**Bacterial microcompartment shell protein EutM (eutM), Escherichia coli [P0ABF4]**

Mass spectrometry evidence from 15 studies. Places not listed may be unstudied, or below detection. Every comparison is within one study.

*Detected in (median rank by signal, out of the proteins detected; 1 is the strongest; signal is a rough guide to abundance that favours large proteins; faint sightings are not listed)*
- cultured cells	no. 1200 of 2200 (11 studies, middle half 1100 to 1400)

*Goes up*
- 90 min outgrowth vs stationary phase (0 min), in Escherichia coli K-12 cells growing in LB: 2.8× (n=2)
- Resc4 expression vs natural metC expression, in soluble fraction of E. coli delta metC cells grown in minimal medium to stationary phase: quantified only in Resc4 soluble (n=3)

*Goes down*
- sdsR deletion vs wild type, in Escherichia coli K-12 MG1655 cells grown in Gutnick minimal medium and nitrogen-starved for 24 h: 1.3× (n=3)
- nitroxoline-resistant mutant M10 vs wild type, in Escherichia coli ATCC 25922 grown to early stationary phase in Mueller-Hinton broth: 2.6× (n=4)
- corramycin (0.125x MIC) vs DMSO, in Escherichia coli ATCC 25922 cells grown in LB to early stationary phase: 2.9× (n=4)